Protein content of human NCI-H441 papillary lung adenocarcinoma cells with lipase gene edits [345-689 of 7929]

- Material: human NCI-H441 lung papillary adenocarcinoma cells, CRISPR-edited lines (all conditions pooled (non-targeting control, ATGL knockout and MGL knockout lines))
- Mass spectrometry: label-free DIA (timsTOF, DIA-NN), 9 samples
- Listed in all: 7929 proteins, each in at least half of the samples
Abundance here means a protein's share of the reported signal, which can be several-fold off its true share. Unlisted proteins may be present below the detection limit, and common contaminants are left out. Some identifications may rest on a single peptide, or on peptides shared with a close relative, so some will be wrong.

- G3BP1 Ras GTPase-activating protein-binding protein 1; 0.059%
- UBE2N Ubiquitin-conjugating enzyme E2 N; 0.059%
- RPS5 Small ribosomal subunit protein uS7; 0.059%
- ADK Adenosine kinase; 0.058%
- UBE2V1 Ubiquitin-conjugating enzyme E2 variant 1; 0.058%
- HPRT1 Hypoxanthine-guanine phosphoribosyltransferase; 0.058%
- CKAP4 Cytoskeleton-associated protein 4; 0.058%
- PSMD2 26S proteasome non-ATPase regulatory subunit 2; 0.058%
- TARS1 Threonine--tRNA ligase 1, cytoplasmic; 0.058%
- CORO1B Coronin-1B; 0.058%
- RPL35 Large ribosomal subunit protein uL29; 0.058%
- HMGB3 High mobility group protein B3; 0.058%
- TXNRD1 Thioredoxin reductase 1, cytoplasmic; 0.058%
- RPS7 Small ribosomal subunit protein eS7; 0.057%
- SLC25A13 Electrogenic aspartate/glutamate antiporter SLC25A13, mitochondrial; 0.057%
- HNRNPA3 Heterogeneous nuclear ribonucleoprotein A3; 0.057%
- RPL8 Large ribosomal subunit protein uL2; 0.057%
- PRKDC DNA-dependent protein kinase catalytic subunit; 0.057%
- AKR1B1 Aldo-keto reductase family 1 member B1; 0.057%
- MCM3 DNA replication licensing factor MCM3; 0.057%
- CDC37 Hsp90 co-chaperone Cdc37; 0.056%
- SNRPE Small nuclear ribonucleoprotein E; 0.056%
- GMPS GMP synthase [glutamine-hydrolyzing]; 0.056%
- FARSB Phenylalanine--tRNA ligase beta subunit; 0.056%
- EIF3A Eukaryotic translation initiation factor 3 subunit A; 0.056%
- FAM3C Protein FAM3C; 0.056%
- NUDT21 Cleavage and polyadenylation specificity factor subunit 5; 0.055%
- SAR1A Small COPII coat GTPase SAR1A; 0.055%
- PA2G4 Proliferation-associated protein 2G4; 0.055%
- ATP5PO ATP synthase peripheral stalk subunit OSCP, mitochondrial; 0.055%
- PTBP1 Polypyrimidine tract-binding protein 1; 0.055%
- SSRP1 FACT complex subunit SSRP1; 0.055%
- RPL19 Large ribosomal subunit protein eL19; 0.055%
- PAFAH1B2 Platelet-activating factor acetylhydrolase IB subunit alpha2; 0.055%
- UBA1 Ubiquitin-like modifier-activating enzyme 1; 0.055%
- CTNND1 Catenin delta-1; 0.054%
- YARS1 Tyrosine--tRNA ligase, cytoplasmic; 0.054%
- HNRNPDL Heterogeneous nuclear ribonucleoprotein D-like; 0.054%
- ATP5MG ATP synthase F(0) complex subunit g, mitochondrial; 0.054%
- CAB39 Calcium-binding protein 39; 0.054%
- ICAM1 Intercellular adhesion molecule 1; 0.054%
- HMGB1 High mobility group protein B1; 0.054%
- HDGF Hepatoma-derived growth factor; 0.054%
- MYOF Myoferlin; 0.054%
- RPS20 Small ribosomal subunit protein uS10; 0.054%
- GSR Glutathione reductase, mitochondrial; 0.054%
- PGLS 6-phosphogluconolactonase; 0.053%
- HARS1 Histidine--tRNA ligase, cytoplasmic; 0.053%
- HLA-A HLA class I histocompatibility antigen, A alpha chain; 0.053%
- CTNNA1 Catenin alpha-1; 0.053%
- PPA1 Inorganic pyrophosphatase; 0.053%
- PSMA7 Proteasome subunit alpha type-7; 0.053%
- TMED10 Transmembrane emp24 domain-containing protein 10; 0.053%
- EIF4B Eukaryotic translation initiation factor 4B; 0.053%
- ELAVL1 ELAV-like protein 1; 0.053%
- OSTC Oligosaccharyltransferase complex subunit OSTC; 0.053%
- ETFB Electron transfer flavoprotein subunit beta; 0.053%
- CPNE1 Copine-1; 0.053%
- DSTN Destrin; 0.053%
- CPNE3 Copine-3; 0.053%
- SERBP1 SERPINE1 mRNA-binding protein 1; 0.053%
- RBM39 RNA-binding protein 39; 0.052%
- TPD52 Tumor protein D52; 0.052%
- LYPLA1 Acyl-protein thioesterase 1; 0.052%
- GFPT1 Glutamine--fructose-6-phosphate aminotransferase [isomerizing] 1; 0.052%
- RPS24 Small ribosomal subunit protein eS24; 0.052%
- IMMT MICOS complex subunit MIC60; 0.052%
- RPL10 Large ribosomal subunit protein uL16; 0.052%
- TGM2 Protein-glutamine gamma-glutamyltransferase 2; 0.052%
- NT5E 5'-nucleotidase; 0.052%
- SLC3A2 Amino acid transporter heavy chain SLC3A2; 0.052%
- YWHAG 14-3-3 protein gamma; 0.052%
- EEF1B2 Elongation factor 1-beta; 0.052%
- RPS27 Small ribosomal subunit protein eS27; 0.052%
- PON2 Serum paraoxonase/arylesterase 2; 0.052%
- CTSD Cathepsin D; 0.052%
- TXN Thioredoxin; 0.051%
- LRPPRC Leucine-rich PPR motif-containing protein, mitochondrial; 0.051%
- FUBP1 Far upstream element-binding protein 1; 0.051%
- CHCHD2 Coiled-coil-helix-coiled-coil-helix domain-containing protein 2; 0.051%
- NARS1 Asparagine--tRNA ligase, cytoplasmic; 0.051%
- CAPZB F-actin-capping protein subunit beta; 0.05%
- GTF2F2 General transcription factor IIF subunit 2; 0.05%
- SRRM2 Serine/arginine repetitive matrix protein 2; 0.05%
- CUTA Protein CutA; 0.05%
- EIF6 Eukaryotic translation initiation factor 6; 0.05%
- GOT2 Aspartate aminotransferase, mitochondrial; 0.05%
- PFDN2 Prefoldin subunit 2; 0.05%
- RNPEP Aminopeptidase B; 0.05%
- SAFB2 Scaffold attachment factor B2; 0.05%
- MCM2 DNA replication licensing factor MCM2; 0.049%
- RSL1D1 Ribosomal L1 domain-containing protein 1; 0.049%
- ALDH7A1 Alpha-aminoadipic semialdehyde dehydrogenase; 0.049%
- VCL Vinculin; 0.049%
- PSMA6 Proteasome subunit alpha type-6; 0.049%
- SKP1 S-phase kinase-associated protein 1; 0.049%
- ATIC Bifunctional purine biosynthesis protein ATIC; 0.049%
- ATP5PD ATP synthase peripheral stalk subunit d, mitochondrial; 0.048%
- MATR3 Matrin-3; 0.048%
- MGST1 Microsomal glutathione S-transferase 1; 0.048%
- RBMX RNA-binding motif protein, X chromosome; 0.048%
- UGP2 UTP--glucose-1-phosphate uridylyltransferase; 0.048%
- LSM3 U6 snRNA-associated Sm-like protein LSm3; 0.048%
- NCEH1 Neutral cholesterol ester hydrolase 1; 0.048%
- SRSF7 Serine/arginine-rich splicing factor 7; 0.048%
- AK2 Adenylate kinase 2, mitochondrial; 0.048%
- VAPA Vesicle-associated membrane protein-associated protein A; 0.047%
- TM9SF3 Transmembrane 9 superfamily member 3; 0.047%
- ACO1 Cytoplasmic aconitate hydratase; 0.047%
- SFTPA2/SFTPA1 Pulmonary surfactant-associated protein A2; 0.047%
- CCT2 T-complex protein 1 subunit beta; 0.047%
- SF3B1 Splicing factor 3B subunit 1; 0.047%
- ATP1A1 Sodium/potassium-transporting ATPase subunit alpha-1; 0.047%
- PDLIM1 PDZ and LIM domain protein 1; 0.047%
- HYOU1 Hypoxia up-regulated protein 1; 0.047%
- GLOD4 Glyoxalase domain-containing protein 4; 0.047%
- NACA Nascent polypeptide-associated complex subunit alpha, muscle-specific form; 0.047%
- TALDO1 Transaldolase; 0.046%
- KPNA2 Importin subunit alpha-1; 0.046%
- DAD1 Dolichyl-diphosphooligosaccharide--protein glycosyltransferase subunit DAD1; 0.046%
- RCC2 Protein RCC2; 0.046%
- PLIN3 Perilipin-3; 0.046%
- ACAT1 Acetyl-CoA acetyltransferase, mitochondrial; 0.046%
- HNRNPR Heterogeneous nuclear ribonucleoprotein R; 0.046%
- CALM1/CALM2/CALM3 Calmodulin-1; 0.046%
- LMAN1 Protein ERGIC-53; 0.045%
- IARS1 Isoleucine--tRNA ligase, cytoplasmic; 0.045%
- ACTR2 Actin-related protein 2; 0.045%
- KHDRBS1 KH domain-containing, RNA-binding, signal transduction-associated protein 1; 0.045%
- MARS1 Methionine--tRNA ligase, cytoplasmic; 0.045%
- VPS4B Vacuolar protein sorting-associated protein 4B; 0.045%
- PGD 6-phosphogluconate dehydrogenase, decarboxylating; 0.045%
- MCM7 DNA replication licensing factor MCM7; 0.045%
- CCT7 T-complex protein 1 subunit eta; 0.045%
- EPHX1 Epoxide hydrolase 1; 0.045%
- SEC24C Protein transport protein Sec24C; 0.045%
- CAPNS1 Calpain small subunit 1; 0.045%
- NSF Vesicle-fusing ATPase; 0.044%
- NUTF2 Nuclear transport factor 2; 0.044%
- F11R Junctional adhesion molecule A; 0.044%
- GLRX3 Glutaredoxin-3; 0.044%
- ITGB1 Integrin beta-1; 0.044%
- MED1 Mediator of RNA polymerase II transcription subunit 1; 0.044%
- RAB6A Ras-related protein Rab-6A; 0.044%
- ITGA3 Integrin alpha-3; 0.044%
- DUT Deoxyuridine 5'-triphosphate nucleotidohydrolase, mitochondrial; 0.044%
- SLIRP SRA stem-loop-interacting RNA-binding protein, mitochondrial; 0.043%
- UBQLN4 Ubiquilin-4; 0.043%
- RAB11B Ras-related protein Rab-11B; 0.043%
- EIF3C Eukaryotic translation initiation factor 3 subunit C; 0.043%
- DNAJB1 DnaJ homolog subfamily B member 1; 0.043%
- GLUD1 Glutamate dehydrogenase 1, mitochondrial; 0.043%
- ARPC3 Actin-related protein 2/3 complex subunit 3; 0.043%
- ANXA11 Annexin A11; 0.043%
- CTSC Dipeptidyl peptidase 1; 0.043%
- RUVBL2 RuvB-like 2; 0.042%
- UBE2L3 Ubiquitin-conjugating enzyme E2 L3; 0.042%
- CD9 CD9 antigen; 0.042%
- RPL18A Large ribosomal subunit protein eL20; 0.042%
- EIF2S3 Eukaryotic translation initiation factor 2 subunit 3; 0.042%
- SRSF2 Serine/arginine-rich splicing factor 2; 0.042%
- RPL34 Large ribosomal subunit protein eL34; 0.042%
- CNDP2 Cytosolic non-specific dipeptidase; 0.042%
- PGRMC2 Membrane-associated progesterone receptor component 2; 0.042%
- RPL13A Large ribosomal subunit protein uL13; 0.042%
- STT3A Dolichyl-diphosphooligosaccharide--protein glycosyltransferase subunit STT3A; 0.042%
- PSMA1 Proteasome subunit alpha type-1; 0.042%
- RPN2 Dolichyl-diphosphooligosaccharide--protein glycosyltransferase subunit 2; 0.042%
- PYGL Glycogen phosphorylase, liver form; 0.042%
- DHX15 ATP-dependent RNA helicase DHX15; 0.041%
- GART Trifunctional purine biosynthetic protein adenosine-3; 0.041%
- CCT5 T-complex protein 1 subunit epsilon; 0.041%
- LACTB2 Endoribonuclease LACTB2; 0.041%
- NANS N-acetylneuraminate-9-phosphate synthase; 0.041%
- DERL1 Derlin-1; 0.041%
- LPCAT1 Lysophosphatidylcholine acyltransferase 1; 0.041%
- HNRNPL Heterogeneous nuclear ribonucleoprotein L; 0.041%
- AKR7A2 Aflatoxin B1 aldehyde reductase member 2; 0.041%
- MCM6 DNA replication licensing factor MCM6; 0.041%
- GNAI3 Guanine nucleotide-binding protein G(i) subunit alpha-3; 0.041%
- CORO1A Coronin-1A; 0.041%
- ACP1 Low molecular weight phosphotyrosine protein phosphatase; 0.041%
- CDK1 Cyclin-dependent kinase 1; 0.041%
- RPS15 Small ribosomal subunit protein uS19; 0.041%
- PTMA Prothymosin alpha; 0.04%
- LPP Lipoma-preferred partner; 0.04%
- SDHB Succinate dehydrogenase [ubiquinone] iron-sulfur subunit, mitochondrial; 0.04%
- PABPN1 Polyadenylate-binding protein 2; 0.04%
- MAPK13 Mitogen-activated protein kinase 13; 0.04%
- BASP1 Brain acid soluble protein 1; 0.04%
- HADH Hydroxyacyl-coenzyme A dehydrogenase, mitochondrial; 0.04%
- HMGB2 High mobility group protein B2; 0.04%
- GET3 ATPase GET3; 0.04%
- GPD2 Glycerol-3-phosphate dehydrogenase, mitochondrial; 0.04%
- RPL5 Large ribosomal subunit protein uL18; 0.039%
- EPRS1 Bifunctional glutamate/proline--tRNA ligase; 0.039%
- ETFA Electron transfer flavoprotein subunit alpha, mitochondrial; 0.039%
- UBE2D3 Ubiquitin-conjugating enzyme E2 D3; 0.039%
- PSMD9 26S proteasome non-ATPase regulatory subunit 9; 0.039%
- SF3B2 Splicing factor 3B subunit 2; 0.039%
- EIF4E Eukaryotic translation initiation factor 4E; 0.039%
- MGST2 Microsomal glutathione S-transferase 2; 0.039%
- NUMA1 Nuclear mitotic apparatus protein 1; 0.039%
- PFKP ATP-dependent 6-phosphofructokinase, platelet type; 0.039%
- NIBAN2 Protein Niban 2; 0.039%
- SSBP1 Single-stranded DNA-binding protein, mitochondrial; 0.039%
- TRIM25 E3 ubiquitin/ISG15 ligase TRIM25; 0.039%
- NDRG1 Protein NDRG1; 0.039%
- PSMD6 26S proteasome non-ATPase regulatory subunit 6; 0.039%
- PDAP1 28 kDa heat- and acid-stable phosphoprotein; 0.039%
- GNG12 Guanine nucleotide-binding protein G(I)/G(S)/G(O) subunit gamma-12; 0.039%
- CYB5A Cytochrome b5; 0.039%
- PPT1 Palmitoyl-protein thioesterase 1; 0.039%
- ARAP1 Arf-GAP with Rho-GAP domain, ANK repeat and PH domain-containing protein 1; 0.038%
- TBCA Tubulin-specific chaperone A; 0.038%
- COPB1 Coatomer subunit beta; 0.038%
- EIF4A3 Eukaryotic initiation factor 4A-III; 0.038%
- AIFM1 Apoptosis-inducing factor 1, mitochondrial; 0.038%
- CNBP CCHC-type zinc finger nucleic acid binding protein; 0.038%
- MRPL12 Large ribosomal subunit protein bL12m; 0.038%
- UBE2V2 Ubiquitin-conjugating enzyme E2 variant 2; 0.038%
- YBX3 Y-box-binding protein 3; 0.038%
- NOP2 28S rRNA (cytosine(4447)-C(5))-methyltransferase; 0.038%
- TES Testin; 0.038%
- CD47 Leukocyte surface antigen CD47; 0.038%
- DCTPP1 dCTP pyrophosphatase 1; 0.038%
- UFM1 Ubiquitin-fold modifier 1; 0.038%
- PRPF19 Pre-mRNA-processing factor 19; 0.037%
- AIMP2 Aminoacyl tRNA synthase complex-interacting multifunctional protein 2; 0.037%
- VPS35 Vacuolar protein sorting-associated protein 35; 0.037%
- SARS1 Serine--tRNA ligase, cytoplasmic; 0.037%
- ALDOC Fructose-bisphosphate aldolase C; 0.037%
- CTBP2 C-terminal-binding protein 2; 0.037%
- ARF1 ADP-ribosylation factor 1; 0.037%
- MAPRE1 Microtubule-associated protein RP/EB family member 1; 0.037%
- SNRPB Small nuclear ribonucleoprotein-associated proteins B and B'; 0.037%
- ILF2 Interleukin enhancer-binding factor 2; 0.037%
- TMX1 Thioredoxin-related transmembrane protein 1; 0.037%
- HNRNPAB Heterogeneous nuclear ribonucleoprotein A/B; 0.037%
- SQOR Sulfide:quinone oxidoreductase, mitochondrial; 0.037%
- LARS1 Leucine--tRNA ligase, cytoplasmic; 0.037%
- CYRIB CYFIP-related Rac1 interactor B; 0.036%
- RHOC Rho-related GTP-binding protein RhoC; 0.036%
- PGM1 Phosphoglucomutase-1; 0.036%
- COPB2 Coatomer subunit beta'; 0.036%
- ZNRD2 Protein ZNRD2; 0.036%
- EIF2S2 Eukaryotic translation initiation factor 2 subunit 2; 0.036%
- TMSB4X Thymosin beta-4; 0.036%
- RANBP1 Ran-specific GTPase-activating protein; 0.036%
- PSAP Prosaposin; 0.036%
- RPS17 Small ribosomal subunit protein eS17; 0.036%
- DEK Protein DEK; 0.036%
- CDA Cytidine deaminase; 0.036%
- MTPN Myotrophin; 0.036%
- NPC2 NPC intracellular cholesterol transporter 2; 0.036%
- EPS8L2 Epidermal growth factor receptor kinase substrate 8-like protein 2; 0.036%
- JPT2 Jupiter microtubule associated homolog 2; 0.036%
- ATAD3A ATPase family AAA domain-containing protein 3A; 0.036%
- PFDN6 Prefoldin subunit 6; 0.035%
- S100A4 Protein S100-A4; 0.035%
- JUP Junction plakoglobin; 0.035%
- PDLIM5 PDZ and LIM domain protein 5; 0.035%
- PSMA4 Proteasome subunit alpha type-4; 0.035%
- RBBP4 Histone-binding protein RBBP4; 0.035%
- PDXK Pyridoxal kinase; 0.035%
- RCN1 Reticulocalbin-1; 0.035%
- NASP Nuclear autoantigenic sperm protein; 0.035%
- H2AC4/H2AC25/H2AC6 Histone H2A type 1-B/E; 0.035%
- USP5 Ubiquitin carboxyl-terminal hydrolase 5; 0.035%
- HAS1 Hyaluronan synthase 1; 0.035%, seen in 6 of 9
- SCFD1 Sec1 family domain-containing protein 1; 0.035%
- NSDHL Sterol-4-alpha-carboxylate 3-dehydrogenase, decarboxylating; 0.035%
- PGRMC1 Membrane-associated progesterone receptor component 1; 0.035%
- TMEM33 Transmembrane protein 33; 0.035%
- TECR Very-long-chain enoyl-CoA reductase; 0.035%
- PYCR1 Pyrroline-5-carboxylate reductase 1, mitochondrial; 0.035%
- ACSL4 Long-chain-fatty-acid--CoA ligase 4; 0.035%
- CHMP4B Charged multivesicular body protein 4b; 0.034%
- S100A13 Protein S100-A13; 0.034%
- PSMD12 26S proteasome non-ATPase regulatory subunit 12; 0.034%
- ARHGAP1 Rho GTPase-activating protein 1; 0.034%
- RRBP1 Ribosome-binding protein 1; 0.034%
- DDX21 Nucleolar RNA helicase 2; 0.034%
- ANXA4 Annexin A4; 0.034%
- MT2A Metallothionein-2; 0.034%
- PPM1G Protein phosphatase 1G; 0.034%
- ESYT2 Extended synaptotagmin-2; 0.034%
- DYNC1H1 Cytoplasmic dynein 1 heavy chain 1; 0.034%
- VDAC1 Non-selective voltage-gated ion channel VDAC1; 0.034%
- VPS26A Vacuolar protein sorting-associated protein 26A; 0.034%
- ACTR3 Actin-related protein 3; 0.034%
- CARS1 Cysteine--tRNA ligase, cytoplasmic; 0.034%
- DLST Dihydrolipoyllysine-residue succinyltransferase component of 2-oxoglutarate dehydrogenase complex, mitochondrial; 0.034%
- KHSRP Far upstream element-binding protein 2; 0.034%
- ALDH1A3 Retinaldehyde dehydrogenase 3; 0.034%
- RARS1 Arginine--tRNA ligase, cytoplasmic; 0.034%
- HPCAL1 Hippocalcin-like protein 1; 0.034%
- ANXA7 Annexin A7; 0.033%
- GRPEL1 GrpE protein homolog 1, mitochondrial; 0.033%
- PSMB1 Proteasome subunit beta type-1; 0.033%
- PFKL ATP-dependent 6-phosphofructokinase, liver type; 0.033%
- RBM3 RNA-binding protein 3; 0.033%
- RBM14 RNA-binding protein 14; 0.033%
- UBE2K Ubiquitin-conjugating enzyme E2 K; 0.033%
- RPS26 Small ribosomal subunit protein eS26; 0.033%
- GARS1 Glycine--tRNA ligase; 0.033%
- EWSR1 RNA-binding protein EWS; 0.033%
- ARPC5 Actin-related protein 2/3 complex subunit 5; 0.033%
- PSMC6 26S proteasome regulatory subunit 10B; 0.033%
- SNU13 NHP2-like protein 1; 0.033%
- USP14 Ubiquitin carboxyl-terminal hydrolase 14; 0.033%
- SNRPD2 Small nuclear ribonucleoprotein Sm D2; 0.033%
- SEC23A Protein transport protein Sec23A; 0.033%
- LAMP2 Lysosome-associated membrane glycoprotein 2; 0.033%
- RPS11 Small ribosomal subunit protein uS17; 0.033%
- TMED9 Transmembrane emp24 domain-containing protein 9; 0.033%
- ADSS2 Adenylosuccinate synthetase isozyme 2; 0.033%
- TP53I3 Quinone oxidoreductase PIG3; 0.032%
- FAH Fumarylacetoacetase; 0.032%
- SHMT2 Serine hydroxymethyltransferase, mitochondrial; 0.032%
- ECI1 Enoyl-CoA delta isomerase 1, mitochondrial; 0.032%
- ARFIP1 Arfaptin-1; 0.032%
- KARS1 Lysine--tRNA ligase; 0.032%
- EIF3B Eukaryotic translation initiation factor 3 subunit B; 0.032%
- SARNP SAP domain-containing ribonucleoprotein; 0.032%
- CEPT1 Choline/ethanolaminephosphotransferase 1; 0.032%
- AKR1A1 Aldo-keto reductase family 1 member A1; 0.032%
- SSR4 Translocon-associated protein subunit delta; 0.032%
- UGDH UDP-glucose 6-dehydrogenase; 0.032%
- FAM162A Protein FAM162A; 0.032%
- SRP9 Signal recognition particle 9 kDa protein; 0.032%
- STAT1 Signal transducer and activator of transcription 1-alpha/beta; 0.032%
- TSFM Elongation factor Ts, mitochondrial; 0.032%
- PPAT Amidophosphoribosyltransferase; 0.032%
- TXNL1 Thioredoxin-like protein 1; 0.032%
- SPTAN1 Spectrin alpha chain, non-erythrocytic 1; 0.031%
- VMA21 Vacuolar ATPase assembly integral membrane protein VMA21; 0.031%
- DDX5 Probable ATP-dependent RNA helicase DDX5; 0.031%
- ACOT7 Cytosolic acyl coenzyme A thioester hydrolase; 0.031%
- NOP58 Nucleolar protein 58; 0.031%
- IMPDH2 Inosine-5'-monophosphate dehydrogenase 2; 0.031%
- RAC2 Ras-related C3 botulinum toxin substrate 2; 0.031%
- STOML2 Stomatin-like protein 2, mitochondrial; 0.031%
- DPP3 Dipeptidyl peptidase 3; 0.031%
- TRIP13 Pachytene checkpoint protein 2 homolog; 0.031%